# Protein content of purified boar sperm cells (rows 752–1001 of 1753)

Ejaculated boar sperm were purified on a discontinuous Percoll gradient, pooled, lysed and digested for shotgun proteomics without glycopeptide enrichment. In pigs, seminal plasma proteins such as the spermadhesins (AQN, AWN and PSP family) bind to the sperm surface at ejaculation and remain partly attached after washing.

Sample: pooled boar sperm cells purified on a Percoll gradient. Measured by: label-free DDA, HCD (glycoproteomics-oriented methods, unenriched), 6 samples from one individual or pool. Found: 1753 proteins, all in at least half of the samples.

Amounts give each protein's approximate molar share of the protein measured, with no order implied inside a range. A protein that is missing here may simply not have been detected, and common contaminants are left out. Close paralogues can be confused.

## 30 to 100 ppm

| gene name | accession | description |
| --- | --- | --- |
| A0A287A1M4 | A0A287A1M4 | Uncharacterized protein |
| A0A287B626 | A0A287B626 | Uncharacterized protein |
| A0A5G2QKK5 | A0A5G2QKK5 | GAGE domain-containing protein |
| A0A5G2QV41 | A0A5G2QV41 | Uncharacterized protein |
| ABCA14 | A0A287AX58 | ABC transporter domain-containing protein |
| ACAA2 | D0G0B3 | 3-ketoacyl-CoA thiolase, mitochondrial |
| ACADS | A0A287A8Y8 | Short-chain-specific acyl-CoA dehydrogenase, mitochondrial |
| ACOT7 | A0A5G2QIZ9 | Acyl-CoA thioesterase 7 |
| ACTR1A | F2Z5G5 | Alpha-centractin |
| ACYP1 | J9JIK5 | Acylphosphatase |
| ADH5 | A0A5G2QES7 | S-(hydroxymethyl)glutathione dehydrogenase |
| AGXT2 | A0A287B213 | Alanine--glyoxylate aminotransferase 2 |
| AHCY | A0A287B4J2 | Adenosylhomocysteinase |
| AK9 | A0A287AZQ6 | Nucleoside-diphosphate kinase |
| ALDH6A1 | A0A5G2RA17 | Aldehyde dehydrogenase 6 family member A1 |
| ARL9 | A0A5G2QDX7 | ADP ribosylation factor like GTPase 9 |
| ARMC10 | I3LLX9 | Armadillo repeat containing 10 |
| ARMH1 | A0A287BS81 | Armadillo like helical domain containing 1 |
| ARRDC5 | A0A287AS90 | Arrestin domain containing 5 |
| ATP6V1H | Q9TVC1 | V-type proton ATPase subunit H |
| ATP8B3 | A0A287AVV8 | Phospholipid-transporting ATPase |
| BAG5 | K9IVC2 | BAG cochaperone 5 |
| BLMH | F1RN71 | Bleomycin hydrolase |
| BRWD1 | I3LT95 | Proteasome assembly chaperone 1 |
| C12H17orf98 | A0A287A260 | Chromosome 12 C17orf98 homolog |
| C13H3orf84 | F1SPT2 | Chromosome 13 C3orf84 homolog |
| C14H5orf52 | A0A287B3Q6 | Chromosome 14 C5orf52 homolog |
| C15H4orf47 | F1RZQ2 | Chromosome 15 C4orf47 homolog |
| C1H15orf65 | A0A287AA69 | Chromosome 1 C15orf65 homolog |
| C6H19orf18 | A0A5G2R1S9 | Uncharacterized protein |
| C8H4orf17 | A0A287BKN7 | Chromosome 8 C4orf17 homolog |
| CAMK4 | A0A480RUZ5 | Calcium/calmodulin dependent protein kinase IV |
| CCDC159 | F1SA14 | Uncharacterized protein |
| CCDC188 | F1RHM6 | Coiled-coil domain containing 188 |
| CCDC196 | F1SA53 | Coiled-coil domain containing 196 |
| CCDC27 | A0A287BHC0 | Uncharacterized protein |
| CCDC42 | F1SSA4 | Coiled-coil domain containing 42 |
| CCDC65 | F1SPN2 | Coiled-coil domain containing 65 |
| CCDC81 | A0A287BBT9 | Coiled-coil domain containing 81 |
| CENPV | F1SDE3 | Centromere protein V |
| CEP135 | A0A287AA61 | Centrosomal protein 135 |
| CEP70 | I3LTX2 | Centrosomal protein of 70 kDa |
| CFAP58 | F1S5N5 | Cilia-and flagella-associated protein 58 |
| CFD | P51779 | Complement factor D |
| CFL2 | Q5G6V9 | Cofilin-2 |
| CLIC1 | A0A287B2P1 | Chloride intracellular channel protein |
| CLSTN1 | A0A286ZMI3 | Calsyntenin 1 |
| COL18A1 | A0A286ZIL9 | Collagen type XVIII alpha 1 chain |
| COX7A2L | F1S4V0 | Cytochrome c oxidase subunit 7A2 like |
| CP | A0A5G2QW05 | Uncharacterized protein |
| CREG1 | F1S268 | Cellular repressor of E1A stimulated genes 1 |
| CRK | A0A5G2QSR7 | 14_3_3 domain-containing protein |
| CSNK1G2 | A0A5G2Q6V7 | Non-specific serine/threonine protein kinase |
| CSTB | Q29290 | Cystatin-B |
| DEFB128 | A0A287BN95 | Beta-defensin |
| DHRS7B | A0A286ZZM8 | Dehydrogenase/reductase 7B |
| DNAH1 | I3LNF2 | Dynein axonemal heavy chain 1 |
| DNAH12 | I3LP90 | Uncharacterized protein |
| DNAH7 | A0A287AHL5 | EF-hand domain-containing protein |
| EFCAB2 | F1S8L8 | EF-hand calcium binding domain 2 |
| EFHB | F1RS61 | EF-hand domain family member B |
| EIF4A1 | A0A287A8V1 | RNA helicase |
| ESD | Q9GJT2 | S-formylglutathione hydrolase |
| FAM162A | A0A5G2QDB6 | Family with sequence similarity 162 member A |
| FAM170B | F1SEJ6 | Family with sequence similarity 170 member B |
| FAM3D | A0A5G2R7E3 | ILEI domain-containing protein |
| FDX1 | P00258 | Adrenodoxin, mitochondrial |
| FKBP1A | Q2VTP6 | Peptidylprolyl isomerase |
| GFM1 | A0A5G2QME2 | G elongation factor mitochondrial 1 |
| GLIPR1L2 | I3LC58 | GLIPR1 like 2 |
| GLIPR2 | A0A287AY64 | GLI pathogenesis related 2 |
| GLRX5 | F1SAR5 | Glutaredoxin 5 |
| GNAI2 | Q06AS6 | G protein subunit alpha i2 |
| GNPAT | A0A287B7T2 | Dihydroxyacetone phosphate acyltransferase |
| GPR161 | F1RPV0 | G protein-coupled receptor 161 |
| GSK3B | A0A5K1UHY0 | Glycogen synthase kinase-3 beta |
| GSTP1 | P80031 | Glutathione S-transferase P |
| H2AZ2 | A0A5G2R318 | Histone H2A |
| HAGH | F1RG31 | Hydroxyacylglutathione hydrolase |
| HEXA | A0A287A7V3 | Beta-hexosaminidase |
| HIBCH | A0A5G2QLF4 | 3-hydroxyisobutyryl-CoA hydrolase, mitochondrial |
| HSBP1 | A0A287BMT8 | Heat shock factor binding protein 1 |
| HSP90B1 | Q29092 | Endoplasmin |
| HYI | A0A480XGR1 | Putative hydroxypyruvate isomerase |
| IDH3G | F1S297 | Isocitrate dehydrogenase |
| IQCG | A0A480E524 | Dynein regulatory complex protein 9 |
| IVD | A0A286ZJV1 | Isovaleryl-CoA dehydrogenase |
| IZUMO3 | F1SP77 | IZUMO family member 3 |
| LCMT1 | F1RFE3 | Leucine carboxyl methyltransferase 1 |
| LCN2 | F1RRX1 | Lipocalin 2 |
| LDHB | P00336 | L-lactate dehydrogenase B chain |
| LEMD1 | F1S356 | LEM domain containing 1 |
| LIN7A | A0A480PM95 | Protein lin-7 homolog |
| LIPE | A0A287BDE3 | Hormone-sensitive lipase |
| LOC100157017 | A0A287BKR9 | Uncharacterized protein |
| LOC100515166 | A0A5G2QXD3 | IF rod domain-containing protein |
| LOC100516302 | I3LTB4 | Cystatin-9-like |
| LOC100624785 | A0A287AGU7 | Tubulin beta chain |
| LOC100626097 | A0A287B6S4 | Uncharacterized protein |
| LOC100739365 | A0A286ZWQ9 | Uncharacterized protein |
| LRRC57 | F1SI25 | Leucine-rich repeat-containing protein 57 |
| LRRD1 | A0A287A597 | Leucine rich repeats and death domain containing 1 |
| MIX23 | A0A5G2QWQ4 | Coiled-coil domain-containing protein 58 |
| MMP2 | A0A5G2R860 | 72 kDa gelatinase |
| MNS1 | F1RZG8 | Meiosis-specific nuclear structural protein 1 |
| MPI | A0A287BNZ5 | Mannose-6-phosphate isomerase |
| MTX2 | Q2L969 | Metaxin-2 |
| NAPA | A0A5G2QQW2 | Alpha-soluble NSF attachment protein |
| NDUFV3 | I3LRR4 | Complex I-9kD |
| NPC2 | A0A5G2Q956 | Epididymal secretory protein E1 |
| NPEPPS | A0A5G2R745 | Aminopeptidase |
| NQO2 | I3LLY4 | N-ribosyldihydronicotinamide:quinone reductase 2 |
| NUDCD2 | A0A287APJ0 | NudC domain containing 2 |
| NUDT18 | F1RMB9 | Nudix hydrolase 18 |
| NUP155 | A0A5G2QL53 | Nucleoporin 155 |
| NUP210L | A0A286ZQW4 | Nucleoporin 210 like |
| NUP35 | A0A480QBL1 | Nucleoporin NUP53 |
| NUP54 | A0A5G2RG41 | Nucleoporin 54 |
| NUP62 | A0A287AZ57 | Nucleoporin 62 |
| NUP93 | A0A287ACN4 | Nuclear pore complex protein Nup93 |
| ODAD1 | I3LGU2 | Coiled-coil domain containing 114 |
| ODF3L1 | F1SJ70 | Outer dense fiber of sperm tails 3 like 1 |
| OXCT1 | Q29551 | Succinyl-CoA:3-ketoacid coenzyme A transferase 1, mitochondrial |
| PDCD6IP | A0A287A5B4 | BRO1 domain-containing protein |
| PDE6D | A0A480V9G7 | Retinal rod rhodopsin-sensitive cGMP 3,5-cyclic phosphodiesterase subunit delta |
| PFDN1 | A0A287BED1 | Prefoldin subunit 1 |
| PFDN6 | F1RZT2 | Uncharacterized protein |
| PFKM | A0A287B8N1 | ATP-dependent 6-phosphofructokinase |
| PGD | A0A5G2QR34 | 6-phosphogluconate dehydrogenase, decarboxylating |
| PGLS | A0A287APK0 | 6-phosphogluconolactonase |
| PGLYRP1 | A0A286ZI97 | Peptidoglycan-recognition protein |
| PLA2G6 | A0A286ZWY3 | Phospholipase A(2) |
| PLK4 | A0A5G2QSN4 | Uncharacterized protein |
| PMFBP1 | A0A5G2QM33 | Polyamine modulated factor 1 binding protein 1 |
| PPIC | A0A5G2RB35 | Peptidyl-prolyl cis-trans isomerase |
| PPP1R32 | F1RKR0 | Protein phosphatase 1 regulatory subunit 32 |
| PRKAR1B | A0A287A2D0 | Protein kinase cAMP-dependent type I regulatory subunit beta |
| PRSS21 | A0A286ZW60 | Peptidase S1 domain-containing protein |
| PRSS50 | F1SNW2 | Peptidase S1 domain-containing protein |
| PSMC1 | F2Z5J1 | 26S protease regulatory subunit 4 |
| PSMC4 | A0A287B4P8 | 26S proteasome AAA-ATPase subunit RPT3 |
| PSMD1 | F1SMW9 | 26S proteasome non-ATPase regulatory subunit 1 |
| PSMD12 | A0A480SMR6 | 26S proteasome non-ATPase regulatory subunit 12 |
| PSMD13 | F1RGC9 | 26S proteasome non-ATPase regulatory subunit 13 |
| PSMD14 | A0A480DPN6 | 26S proteasome regulatory subunit RPN11 |
| PSMD2 | A0A286ZLH1 | 26S proteasome non-ATPase regulatory subunit 2 |
| PSMD4 | A0A288CG47 | 26S proteasome non-ATPase regulatory subunit 4 |
| PSMD8 | A0A287B5Q7 | 26S proteasome non-ATPase regulatory subunit 8 |
| PSMG2 | A0A286ZXX4 | Proteasome assembly chaperone 2 |
| PTGR2 | A0A480YV73 | 15-oxoprostaglandin 13-reductase |
| RAB10 | F2Z5F2 | RAB10, member RAS oncogene family |
| RAB8A | A0A287B2E5 | RAB8A, member RAS oncogene family |
| RANBP17 | A0A287BEZ2 | RAN binding protein 17 |
| RARS1 | F1RR89 | Arginine--tRNA ligase, cytoplasmic |
| RGS22 | A0A287BJ74 | Regulator of G protein signaling 22 |
| RNASE9 | A0A287AUN3 | Inactive ribonuclease-like protein 9 |
| RSPH3 | F1SB46 | Uncharacterized protein |
| SAL1 | P81608 | Salivary lipocalin |
| SAMD15 | F1SE13 | Sterile alpha motif domain containing 15 |
| SDR39U1 | A0A287A9T9 | Short chain dehydrogenase/reductase family 39U member 1 |
| SGSM2 | A0A287B5K7 | L-serine ammonia-lyase |
| SKP1 | A0A5G2R017 | S-phase kinase-associated protein 1 |
| SLC16A1 | M3UZ54 | Monocarboxylate transporter 1 |
| SLC25A12 | F1S086 | Calcium-binding mitochondrial carrier protein Aralar1 |
| SNAP23 | A0A287B2U6 | Synaptosomal-associated protein |
| SPAG16 | A0A287AUN6 | Uncharacterized protein |
| SPATA20 | F1RT97 | Spermatogenesis-associated protein 20 |
| SPATA45 | F1S2W5 | Spermatogenesis associated 45 |
| SSMEM1 | F1SMR9 | Serine rich single-pass membrane protein 1 |
| STOML2 | A0A286ZSD7 | Stomatin like 2 |
| STX12 | A0A5G2QFC9 | Syntaxin 12 |
| STYXL1 | I3LEI2 | Serine/threonine/tyrosine-interacting-like protein 1 isoform X1 |
| SUGT1 | A0A286ZQC1 | SGT1 homolog, MIS12 kinetochore complex assembly cochaperone |
| TEX46 | F1STX9 | Testis expressed 46 |
| THNSL1 | A0A287BG09 | Threonine synthase like 1 |
| TIMP2 | A0A5G2QC50 | Metalloproteinase inhibitor 2 |
| TOMM22 | F1SLC2 | Mitochondrial import receptor subunit TOM22 homolog |
| TOMM40 | A0A5G2QU51 | Translocase of outer mitochondrial membrane 40 |
| TPP2 | A0A287AL38 | Tripeptidyl-peptidase 2 |
| TRAPPC3 | A0A287AWQ9 | Trafficking protein particle complex subunit |
| TRNP1 | I3LDS2 | TMF1 regulated nuclear protein 1 |
| TSFM | A0A5G2QFS9 | Elongation factor Ts, mitochondrial |
| TUBA8 | A0A287B5H5 | Tubulin alpha chain |
| TXNDC2 | A0A5G2QGI4 | Thioredoxin domain-containing protein |
| UBA1 | A0A5K1U589 | Ubiquitin-activating enzyme E1 |
| UBXN11 | A0A287BCT3 | UBX domain protein 11 |
| UBXN6 | A0A287AXN7 | UBX domain protein 6 |
| UCHL1 | Q6SEG5 | Ubiquitin carboxyl-terminal hydrolase isozyme L1 |
| VIM | P02543 | Vimentin |
| YOD1 | F1RTR7 | Ubiquitin thioesterase OTU1 |

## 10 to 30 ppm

| id | accession | protein |
| --- | --- | --- |
| A0A286ZRK1 | A0A286ZRK1 | Ferritin |
| A0A5G2QEM5 | A0A5G2QEM5 | Uncharacterized protein |
| A0A5G2QES2 | A0A5G2QES2 | Uncharacterized protein |
| AKR7A2 | A0A5G2R0M9 | Aldo_ket_red domain-containing protein |
| ARHGDIA | A0A287AQC2 | Rho GDP dissociation inhibitor alpha |
| ATP6V1D | A0A286ZJL5 | V-type proton ATPase subunit D |
| BASP1 | A0A287ALA0 | Uncharacterized protein |
| C14H10orf53 | A0A5G2R963 | Chromosome 14 C10orf53 homolog |
| CAPNS1 | P04574 | Calpain small subunit 1 |
| CFAP206 | F1S0G3 | Cilia- and flagella-associated protein 206 |
| CFAP44 | I3LHM8 | Uncharacterized protein |
| CHCHD6 | A0A286ZX90 | Coiled-coil-helix-coiled-coil-helix domain containing 6 |
| CHD3 | F1ST05 | Chromodomain helicase DNA binding protein 3 |
| CHMP4B | F1S4Z2 | Uncharacterized protein |
| COIL | F1RSD6 | Coilin |
| CPA1 | F1SMS2 | Carboxypeptidase A1 |
| CSNKA2IP | F1SK69 | Uncharacterized protein |
| DEFB112 | A0A287BBL9 | Beta-defensin |
| DNAJB8 | A0A5G2R6R7 | J domain-containing protein |
| EEF1E1 | A0A286ZWJ2 | Eukaryotic translation elongation factor 1 epsilon-1 isoform 1 |
| EFCAB5 | A0A287B7D9 | EF-hand calcium binding domain 5 |
| F1S342 | F1S342 | Membrane cofactor protein |
| F1SL35 | F1SL35 | Glutathione transferase |
| FKBP11 | A0A287B5T6 | Peptidylprolyl isomerase |
| GALNS | Q8WNQ7 | N-acetylgalactosamine-6-sulfatase |
| GML | A0A287BBM3 | Glycosyl-phosphatidylinositol-anchored molecule-like protein |
| GPT | A0A287BMB4 | Alanine aminotransferase 1 |
| HSPA13 | F1SK58 | Heat shock 70 kDa protein 13 |
| I3L7Z2 | I3L7Z2 | Peptidase S1 domain-containing protein |
| IQGAP2 | F1S2H7 | IQ motif containing GTPase activating protein 2 |
| ISCU | A0A5G2RC21 | Iron-sulfur cluster assembly enzyme |
| LANCL1 | A0A287B283 | LanC like 1 |
| LANCL2 | A0A287AQ33 | LanC like 2 |
| LRRC51 | F1SUX3 | Leucine-rich repeat-containing protein 51 |
| MTRES1 | A0A287BK29 | Mitochondrial transcription rescue factor 1 |
| NDUFA1 | K7GR43 | Complex I-MWFE |
| NGLY1 | F1RS44 | N-glycanase 1 |
| NIPSNAP1 | A0A287AGE2 | NIPSNAP domain-containing protein |
| NIT2 | F1SKY2 | Omega-amidase NIT2 |
| NRDC | A0A287AAA2 | Nardilysin convertase |
| NSFL1C | F1S880 | NSFL1 cofactor p47 |
| PHTF1 | A0A287AUQ6 | Putative homeodomain transcription factor 1 |
| PPA2 | I3LFE8 | Inorganic diphosphatase |
| PPP3CA | A0A287BDA6 | Serine/threonine-protein phosphatase |
| PSAP | A0A287A0D2 | Prosaposin |
| PSMD3 | F1RXA7 | 26S proteasome non-ATPase regulatory subunit 3 |
| QRICH2 | I3LJP1 | Glutamine rich 2 |
| RAB4B | A0A5G2QAU2 | Ras-related protein Rab-4 |
| RNASE6 | A0A5G2R618 | Ribonuclease K3 |
| RNH1 | P10775 | Ribonuclease inhibitor |
| SAMM50 | A0A5G2R4T0 | SAMM50 sorting and assembly machinery component |
| SDHD | A5GZW8 | Succinate dehydrogenase [ubiquinone] cytochrome b small subunit, mitochondrial |
| SIRT5 | A0A287AF07 | NAD-dependent protein deacylase sirtuin-5, mitochondrial |
| TEX33 | F1SKL3 | Testis expressed 33 |
| TEX45 | F1SCJ3 | Stabilizer of axonemal microtubules 5 |
| TTC29 | A0A5G2R6A6 | Tetratricopeptide repeat domain 29 |
| UBE2M | A0A287BNE4 | Ubiquitin conjugating enzyme E2 M |
| UGP2 | P79303 | UTP--glucose-1-phosphate uridylyltransferase |
| WFDC2 | Q8MI69 | WAP four-disulfide core domain protein 2 |
| YWHAG | F2Z4Z1 | 14_3_3 domain-containing protein |